# cya-4 Cytochrome c oxidase subunit 5, mitochondrial in Neurospora crassa

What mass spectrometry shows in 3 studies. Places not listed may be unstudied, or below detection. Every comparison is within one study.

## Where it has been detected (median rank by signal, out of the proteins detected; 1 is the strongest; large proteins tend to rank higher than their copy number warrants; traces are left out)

* cultured cells; rank 640 of 3200 (2 studies, 450 to 820)
* mycelium; rank 720 of 3600 (1 study)
* conidia; rank 950 of 3600 (1 study)